Chaperone protein ClpC1, chloroplastic (CLPC1) in Oryza sativa

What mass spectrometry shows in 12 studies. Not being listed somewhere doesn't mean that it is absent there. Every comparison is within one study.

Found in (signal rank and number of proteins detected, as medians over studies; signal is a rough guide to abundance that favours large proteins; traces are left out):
seedling  no. 98 of 4200 (1 study)
anther  no. 67 of 1700 (1 study)
shoot (Oryza sativa with Rhizoctonia solani)  no. 190 of 4300 (1 study)
shoot  no. 200 of 4300 (1 study)
leaf  no. 260 of 6200 (7 studies, 26 to 830)
seed  no. 680 of 6000 (1 study)
leaf (Oryza sativa with Magnaporthe oryzae)  no. 500 of 2300 (1 study)
cultured cells  no. 1000 of 1900 (1 study)

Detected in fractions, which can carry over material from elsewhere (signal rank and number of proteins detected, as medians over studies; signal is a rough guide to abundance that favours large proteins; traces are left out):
chloroplasts, membranes  no. 46 of 440 (1 study)
shoot, extracellular vesicles  no. 400 of 3900 (1 study)
shoot, extracellular vesicles (Oryza sativa with Rhizoctonia solani)  no. 370 of 3300 (1 study)